Title: Biofilm-surface layer protein A (bslA), Bacillus subtilis

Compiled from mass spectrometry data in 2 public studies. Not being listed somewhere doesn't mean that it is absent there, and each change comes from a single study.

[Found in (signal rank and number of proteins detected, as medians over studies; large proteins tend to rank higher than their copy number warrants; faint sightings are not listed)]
  spores  #570 of 1300 (1 study)

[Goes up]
  pellicle biofilm of Bacillus subtilis NCIB 3610; 20 h vs 8 h of biofilm growth: 3.4x (n=3)
  pellicle biofilm of Bacillus subtilis NCIB 3610; 32 h vs 8 h of biofilm growth: 18x (n=3)

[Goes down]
  spores of Bacillus subtilis strain PS533; moderate high-pressure superdormant spores vs initial dormant spores: 2.5x (n=4)